== SV2A, Synaptic vesicle glycoprotein 2A, Macaca mulatta ==

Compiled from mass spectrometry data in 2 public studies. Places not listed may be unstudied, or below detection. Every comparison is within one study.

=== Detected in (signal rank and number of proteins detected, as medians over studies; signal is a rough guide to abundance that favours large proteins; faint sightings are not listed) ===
- superior temporal gyrus; #190 of 6000 (1 study)
- frontal pole; #200 of 6000 (1 study)
- supramarginal gyrus; #210 of 6200 (1 study)
- hypothalamus; #270 of 6100 (1 study)
- hippocampus; #460 of 5800 (1 study)
- entorhinal cortex; #220 of 1300 (1 study)
- primary visual cortex; #230 of 1200 (1 study)
- dorsolateral prefrontal cortex; #390 of 1100 (1 study)
- pituitary gland; #1500 of 7200 (1 study)